== EPHX2 Epoxide hydrolase 2 in Equus caballus ==

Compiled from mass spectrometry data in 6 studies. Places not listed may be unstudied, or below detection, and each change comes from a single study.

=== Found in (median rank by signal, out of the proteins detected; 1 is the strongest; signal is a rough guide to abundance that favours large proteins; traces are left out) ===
endometrium: rank 510 of 2000 (1 study)
left ventricle: rank 710 of 3600 (2 studies, 430 to 990)
right atrium: rank 880 of 3900 (2 studies, 610 to 1100)
left atrium: rank 800 of 3100 (3 studies, 540 to 980)
right ventricle: rank 1100 of 4600 (1 study)
articular cartilage: rank 1200 of 3000 (1 study)
deep digital flexor tendon: rank 2600 of 3900 (1 study)
superficial digital flexor tendon: rank 2800 of 4600 (1 study)